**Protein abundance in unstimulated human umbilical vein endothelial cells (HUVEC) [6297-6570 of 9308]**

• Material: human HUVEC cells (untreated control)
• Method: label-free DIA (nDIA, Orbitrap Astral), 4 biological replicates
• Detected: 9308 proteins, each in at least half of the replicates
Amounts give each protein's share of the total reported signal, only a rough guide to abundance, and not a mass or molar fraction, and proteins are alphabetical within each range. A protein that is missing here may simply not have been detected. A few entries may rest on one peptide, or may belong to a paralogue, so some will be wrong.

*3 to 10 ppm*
symbol	protein_id	description
ABCD4	O14678	Lysosomal cobalamin transporter ABCD4
ACAD11	Q709F0	Acyl-CoA dehydrogenase family member 11
ACD	Q96AP0	Adrenocortical dysplasia protein homolog
ADAM29	Q9UKF5	Disintegrin and metalloproteinase domain-containing protein 29
AFTPH	Q6ULP2	Aftiphilin
AGPAT2	O15120	1-acyl-sn-glycerol-3-phosphate acyltransferase beta
AHDC1	Q5TGY3	Transcription factor Gibbin
AIG1	Q9NVV5	Androgen-induced gene 1 protein
ALG10	Q5BKT4	Dol-P-Glc:Glc(2)Man(9)GlcNAc(2)-PP-Dol alpha-1,2-glucosyltransferase
ALKBH4	Q9NXW9	Alpha-ketoglutarate-dependent dioxygenase alkB homolog 4
ALKBH7	Q9BT30	Alpha-ketoglutarate-dependent dioxygenase alkB homolog 7, mitochondrial
AMMECR1	Q9Y4X0	Nuclear protein AMMECR1
ANGPT2	O15123	Angiopoietin-2
ANGPTL2	Q9UKU9	Angiopoietin-related protein 2
AP3S2	P59780	AP-3 complex subunit sigma-2
APTX	Q7Z2E3	Aprataxin
ARHGAP28	Q9P2N2	Rho GTPase-activating protein 28
ARL10	Q8N8L6	ADP-ribosylation factor-like protein 10
ARRB2	P32121	Beta-arrestin-2
ARSI	Q5FYB1	Arylsulfatase I
ASAP3	Q8TDY4	Arf-GAP with SH3 domain, ANK repeat and PH domain-containing protein 3
ASB6	Q9NWX5	Ankyrin repeat and SOCS box protein 6
ASXL2	Q76L83	Putative Polycomb group protein ASXL2
ATAD2	Q6PL18	ATPase family AAA domain-containing protein 2
ATG4A	Q8WYN0	Cysteine protease ATG4A
ATRAID	Q6UW56	All-trans retinoic acid-induced differentiation factor
AURKB	Q96GD4	Aurora kinase B
BACE2	Q9Y5Z0	Beta-secretase 2
BCL2L12	Q9HB09	Bcl-2-like protein 12
BOLA3	Q53S33	BolA-like protein 3
BORCS7	Q96B45	BLOC-1-related complex subunit 7
BRD8	Q9H0E9	Bromodomain-containing protein 8
BRPF3	Q9ULD4	Bromodomain and PHD finger-containing protein 3
BTD	P43251	Biotinidase
C1orf52	Q8N6N3	UPF0690 protein C1orf52
C5orf24	Q7Z6I8	UPF0461 protein C5orf24
C6orf120	Q7Z4R8	UPF0669 protein C6orf120
C7orf25	Q9BPX7	UPF0415 protein C7orf25
C9orf40	Q8IXQ3	Uncharacterized protein C9orf40
CABLES1	Q8TDN4	CDK5 and ABL1 enzyme substrate 1
CACNB2	Q08289	Voltage-dependent L-type calcium channel subunit beta-2
CCNB1	P14635	G2/mitotic-specific cyclin-B1
CDAN1	Q8IWY9	Codanin-1
CDC37L1	Q7L3B6	Hsp90 co-chaperone Cdc37-like 1
CDKN1A	P38936	Cyclin-dependent kinase inhibitor 1
CDYL2	Q8N8U2	Chromodomain Y-like protein 2
CENPF	P49454	Centromere protein F
CERCAM	Q5T4B2	Inactive glycosyltransferase 25 family member 3
CFAP91	Q7Z4T9	Cilia- and flagella-associated protein 91
CFH	P08603	Complement factor H
CHAC2	Q8WUX2	Glutathione-specific gamma-glutamylcyclotransferase 2
CLCN6	P51797	H(+)/Cl(-) exchange transporter 6
CLEC16A	Q2KHT3	Protein CLEC16A
CLK3	P49761	Dual specificity protein kinase CLK3
CNNM3	Q8NE01	Metal transporter CNNM3
CNOT6L	Q96LI5	CCR4-NOT transcription complex subunit 6-like
COL1A2	P08123	Collagen alpha-2(I) chain
COPZ2	Q9P299	Coatomer subunit zeta-2
COQ8A	Q8NI60	Atypical kinase COQ8A, mitochondrial
COX14	Q96I36	Cytochrome c oxidase assembly protein COX14
CROT	Q9UKG9	Peroxisomal carnitine O-octanoyltransferase
CSNK1G1	Q9HCP0	Casein kinase I isoform gamma-1
CTBS	Q01459	Di-N-acetylchitobiase
CYLD	Q9NQC7	Ubiquitin carboxyl-terminal hydrolase CYLD
CYP2U1	Q7Z449	Cytochrome P450 2U1
DCAF11	Q8TEB1	DDB1- and CUL4-associated factor 11
DCP1B	Q8IZD4	mRNA-decapping enzyme 1B
DDX19B	Q9UMR2	ATP-dependent RNA helicase DDX19B
DDX55	Q8NHQ9	ATP-dependent RNA helicase DDX55
DGKD	Q16760	Diacylglycerol kinase delta
DGKZ	Q13574	Diacylglycerol kinase zeta
DGUOK	Q16854	Deoxyguanosine kinase, mitochondrial
DHX34	Q14147	Probable ATP-dependent RNA helicase DHX34
DLG5	Q8TDM6	Disks large homolog 5
DLGAP5	Q15398	Disks large-associated protein 5
DNAJA4	Q8WW22	DnaJ homolog subfamily A member 4
DOK3	Q7L591	Docking protein 3
DOLK	Q9UPQ8	Dolichol kinase
DPF3	Q92784	Zinc finger protein DPF3
DTNA	Q9Y4J8	Dystrobrevin alpha
ELF1	P32519	ETS-related transcription factor Elf-1
ELL	P55199	RNA polymerase II elongation factor ELL
EMC10	Q5UCC4	ER membrane protein complex subunit 10
ERCC4	Q92889	DNA repair endonuclease XPF
ERCC5	P28715	DNA excision repair protein ERCC-5
EXTL2	Q9UBQ6	Exostosin-like 2
FAAP100	Q0VG06	Fanconi anemia core complex-associated protein 100
FAM120C	Q9NX05	Constitutive coactivator of PPAR-gamma-like protein 2
FAM171A1	Q5VUB5	Protein FAM171A1
FAM89A	Q96GI7	Protein FAM89A
FAM8A1	Q9UBU6	Protein FAM8A1
FBXL15	Q9H469	F-box/LRR-repeat protein 15
FBXO28	Q9NVF7	F-box only protein 28
FCHSD1	Q86WN1	F-BAR and double SH3 domains protein 1
FGD1	P98174	FYVE, RhoGEF and PH domain-containing protein 1
FLCN	Q8NFG4	Folliculin
FOSL2	P15408	Fos-related antigen 2
FRY	Q5TBA9	Protein furry homolog
GALNT10	Q86SR1	Polypeptide N-acetylgalactosaminyltransferase 10
GATA3	P23771	Trans-acting T-cell-specific transcription factor GATA-3
GCAT	O75600	2-amino-3-ketobutyrate coenzyme A ligase, mitochondrial
GCSH	P23434	Glycine cleavage system H protein, mitochondrial
GEN1	Q17RS7	Flap endonuclease GEN homolog 1
GIPC3	Q8TF64	PDZ domain-containing protein GIPC3
GPATCH11	Q8N954	G patch domain-containing protein 11
GPN2	Q9H9Y4	GPN-loop GTPase 2
GPRIN1	Q7Z2K8	G protein-regulated inducer of neurite outgrowth 1
GPSM2	P81274	G-protein-signaling modulator 2
GPSM3	Q9Y4H4	G-protein-signaling modulator 3
HAPLN3	Q96S86	Hyaluronan and proteoglycan link protein 3
HAUS8	Q9BT25	HAUS augmin-like complex subunit 8
HMCES	Q96FZ2	Abasic site processing protein HMCES
HNMT	P50135	Histamine N-methyltransferase
HOXC8	P31273	Homeobox protein Hox-C8
HSPA12B	Q96MM6	Heat shock 70 kDa protein 12B
HTRA3	P83110	Serine protease HTRA3
ID3	Q02535	DNA-binding protein inhibitor ID-3
IDNK	Q5T6J7	Probable gluconokinase
INO80C	Q6PI98	INO80 complex subunit C
INPP5A	Q14642	Inositol polyphosphate-5-phosphatase A
IP6K1	Q92551	Inositol hexakisphosphate kinase 1
ITGA10	O75578	Integrin alpha-10
JUNB	P17275	Transcription factor JunB
KDM5A	P29375	Lysine-specific demethylase 5A
KLHL4	Q9C0H6	Kelch-like protein 4
KRT2	P35908	Keratin, type II cytoskeletal 2 epidermal
KRT73	Q86Y46	Keratin, type II cytoskeletal 73
KXD1	Q9BQD3	KxDL motif-containing protein 1
LAMB3	Q13751	Laminin subunit beta-3
LENG1	Q96BZ8	Leukocyte receptor cluster member 1
LGALS9	O00182	Galectin-9
LIN54	Q6MZP7	Protein lin-54 homolog
LRCH2	Q5VUJ6	Leucine-rich repeat and calponin homology domain-containing protein 2
LRRC41	Q15345	Leucine-rich repeat-containing protein 41
MAD2L2	Q9UI95	Mitotic spindle assembly checkpoint protein MAD2B
MAGI1	Q96QZ7	Membrane-associated guanylate kinase, WW and PDZ domain-containing protein 1
MAP3K11	Q16584	Mitogen-activated protein kinase kinase kinase 11
MAP3K6	O95382	Mitogen-activated protein kinase kinase kinase 6
MAPKAP1	Q9BPZ7	Target of rapamycin complex 2 subunit MAPKAP1
MATN2	O00339	Matrilin-2
MBD1	Q9UIS9	Methyl-CpG-binding domain protein 1
MBNL2	Q5VZF2	Muscleblind-like protein 2
MCOLN1	Q9GZU1	Mucolipin-1
MCUB	Q9NWR8	Calcium uniporter regulatory subunit MCUb, mitochondrial
MED28	Q9H204	Mediator of RNA polymerase II transcription subunit 28
MED31	Q9Y3C7	Mediator of RNA polymerase II transcription subunit 31
METTL2B	Q6P1Q9	tRNA N(3)-cytidine methyltransferase METTL2B
MFSD12	Q6NUT3	Major facilitator superfamily domain-containing protein 12
MGMT	P16455	Methylated-DNA--protein-cysteine methyltransferase
MIS12	Q9H081	Protein MIS12 homolog
MOCS3	O95396	Adenylyltransferase and sulfurtransferase MOCS3
MRGBP	Q9NV56	MRG/MORF4L-binding protein
MT-ATP8	P03928	ATP synthase F(0) complex subunit 8
MTFMT	Q96DP5	Methionyl-tRNA formyltransferase, mitochondrial
MTG2	Q9H4K7	Mitochondrial ribosome-associated GTPase 2
MTMR4	Q9NYA4	Phosphatidylinositol-3,5-bisphosphate 3-phosphatase MTMR4
MTMR7	Q9Y216	Phosphatidylinositol-3-phosphate phosphatase MTMR7
MYH11	P35749	Myosin-11
NAAA	Q02083	N-acylethanolamine-hydrolyzing acid amidase
NAALADL2	Q58DX5	Inactive N-acetylated-alpha-linked acidic dipeptidase-like protein 2
NACAD	O15069	NAC-alpha domain-containing protein 1
NADK	O95544	NAD kinase
NANP	Q8TBE9	N-acylneuraminate-9-phosphatase
NDST2	P52849	Bifunctional heparan sulfate N-deacetylase/N-sulfotransferase 2
NEB	P20929	Nebulin
NEBL	O76041	Nebulette
NHEJ1	Q9H9Q4	Non-homologous end-joining factor 1
NME6	O75414	Nucleoside diphosphate kinase 6
NMRK1	Q9NWW6	Nicotinamide riboside kinase 1
NOL3	O60936	Nucleolar protein 3
NPR2	P20594	Atrial natriuretic peptide receptor 2
NRBF2	Q96F24	Nuclear receptor-binding factor 2
NSMAF	Q92636	Protein FAN
NUDT14	O95848	Uridine diphosphate glucose pyrophosphatase NUDT14
OSBPL6	Q9BZF3	Oxysterol-binding protein-related protein 6
P2RX4	Q99571	P2X purinoceptor 4
PACC1	Q9H813	Proton-activated chloride channel
PANK1	Q8TE04	Pantothenate kinase 1
PARP10	Q53GL7	Protein mono-ADP-ribosyltransferase PARP10
PARS2	Q7L3T8	Probable proline--tRNA ligase, mitochondrial
PCDHGA9	Q9Y5G4	Protocadherin gamma-A9
PDCD2	Q16342	Programmed cell death protein 2
PGBD3	Q8N328	PiggyBac transposable element-derived protein 3
PHF10	Q8WUB8	PHD finger protein 10
PI4K2B	Q8TCG2	Phosphatidylinositol 4-kinase type 2-beta
PIBF1	Q8WXW3	Progesterone-induced-blocking factor 1
PKP4	Q99569	Plakophilin-4
PLCD3	Q8N3E9	1-phosphatidylinositol 4,5-bisphosphate phosphodiesterase delta-3
PNMA2	Q9UL42	Paraneoplastic antigen Ma2
PNMA5	Q96PV4	Paraneoplastic antigen-like protein 5
PRDM15	P57071	PR domain zinc finger protein 15
PRIM1	P49642	DNA primase small subunit
PRMT6	Q96LA8	Protein arginine N-methyltransferase 6
PRMT7	Q9NVM4	Protein arginine N-methyltransferase 7
PRR14	Q9BWN1	Proline-rich protein 14
PSEN1	P49768	Presenilin-1
PUS10	Q3MIT2	tRNA pseudouridine synthase Pus10
PUS3	Q9BZE2	tRNA pseudouridine(38/39) synthase
R3HDM1	Q15032	R3H domain-containing protein 1
RAB11A	P62491	Ras-related protein Rab-11A
RALGAPA1	Q6GYQ0	Ral GTPase-activating protein subunit alpha-1
RALGAPA2	Q2PPJ7	Ral GTPase-activating protein subunit alpha-2
RALGPS2	Q86X27	Ras-specific guanine nucleotide-releasing factor RalGPS2
RAMAC	Q9BTL3	RNA guanine-N7 methyltransferase activating subunit
RASA2	Q15283	Ras GTPase-activating protein 2
RASAL2	Q9UJF2	Ras GTPase-activating protein nGAP
RB1CC1	Q8TDY2	RB1-inducible coiled-coil protein 1
RBM45	Q8IUH3	RNA-binding protein 45
RBSN	Q9H1K0	Rabenosyn-5
RC3H1	Q5TC82	Roquin-1
RDH12	Q96NR8	Retinol dehydrogenase 12
RETREG2	Q8NC44	Reticulophagy regulator 2
ROR2	Q01974	Tyrosine-protein kinase transmembrane receptor ROR2
RPUSD2	Q8IZ73	Pseudouridylate synthase RPUSD2
RRP36	Q96EU6	Ribosomal RNA processing protein 36 homolog
RSRC1	Q96IZ7	Serine/Arginine-related protein 53
SAMD4B	Q5PRF9	Protein Smaug homolog 2
SDHAF2	Q9NX18	Succinate dehydrogenase assembly factor 2, mitochondrial
SDHAF4	Q5VUM1	Succinate dehydrogenase assembly factor 4, mitochondrial
SH2B1	Q9NRF2	SH2B adapter protein 1
SIGIRR	Q6IA17	Single Ig IL-1-related receptor
SIK3	Q9Y2K2	Serine/threonine-protein kinase SIK3
SIKE1	Q9BRV8	Suppressor of IKBKE 1
SIRT7	Q9NRC8	NAD-dependent protein deacetylase sirtuin-7
SLC25A40	Q8TBP6	Mitochondrial glutathione transporter SLC25A40
SLC35B3	Q9H1N7	Adenosine 3'-phospho 5'-phosphosulfate transporter 2
SLC35F2	Q8IXU6	Solute carrier family 35 member F2
SLC36A4	Q6YBV0	Neutral amino acid uniporter 4
SLC39A6	Q13433	Zinc transporter ZIP6
SMG5	Q9UPR3	Nonsense-mediated mRNA decay factor SMG5
SMIM11	P58511	Small integral membrane protein 11
SMPD1	P17405	Sphingomyelin phosphodiesterase
SP1	P08047	Transcription factor Sp1
SPATA33	Q96N06	Spermatogenesis-associated protein 33
SPICE1	Q8N0Z3	Spindle and centriole-associated protein 1
STAT4	Q14765	Signal transducer and activator of transcription 4
STK11IP	Q8N1F8	Serine/threonine-protein kinase 11-interacting protein
SUFU	Q9UMX1	Suppressor of fused homolog
SYT1	P21579	Synaptotagmin-1
TAF1L	Q8IZX4	Transcription initiation factor TFIID subunit 1-like
TANC2	Q9HCD6	Protein TANC2
TAX1BP1	Q86VP1	Tax1-binding protein 1
TBC1D10A	Q9BXI6	TBC1 domain family member 10A
TENT4B	Q8NDF8	Terminal nucleotidyltransferase 4B
TFPT	P0C1Z6	TCF3 fusion partner
THAP12	O43422	52 kDa repressor of the inhibitor of the protein kinase
TLCD3A	Q8TBR7	TLC domain-containing protein 3A
TM2D1	Q9BX74	TM2 domain-containing protein 1
TMEM160	Q9NX00	Transmembrane protein 160
TMEM161A	Q9NX61	Transmembrane protein 161A
TNIK	Q9UKE5	TRAF2 and NCK-interacting protein kinase
TRAF7	Q6Q0C0	E3 ubiquitin-protein ligase TRAF7
TRIM46	Q7Z4K8	Tripartite motif-containing protein 46
TSC1	Q92574	Hamartin
TYK2	P29597	Non-receptor tyrosine-protein kinase TYK2
UBE3B	Q7Z3V4	Ubiquitin-protein ligase E3B
UBL7	Q96S82	Ubiquitin-like protein 7
UIMC1	Q96RL1	BRCA1-A complex subunit RAP80
ULBP2	Q9BZM5	UL16-binding protein 2
USP16	Q9Y5T5	Ubiquitin carboxyl-terminal hydrolase 16
USP46	P62068	Ubiquitin carboxyl-terminal hydrolase 46
VANGL1	Q8TAA9	Vang-like protein 1
VGLL4	Q14135	Transcription cofactor vestigial-like protein 4
VPS37C	A5D8V6	Vacuolar protein sorting-associated protein 37C
WDR19	Q8NEZ3	WD repeat-containing protein 19
WDR7	Q9Y4E6	WD repeat-containing protein 7
WRAP53	Q9BUR4	Telomerase Cajal body protein 1
YIPF1	Q9Y548	Protein YIPF1
ZCCHC4	Q9H5U6	rRNA N(6)-adenosine-methyltransferase ZCCHC4
ZFAND6	Q6FIF0	AN1-type zinc finger protein 6
ZNF143	P52747	Zinc finger protein 143
ZNF22	P17026	Zinc finger protein 22
ZNF787	Q6DD87	Zinc finger protein 787
ZNRF2	Q8NHG8	E3 ubiquitin-protein ligase ZNRF2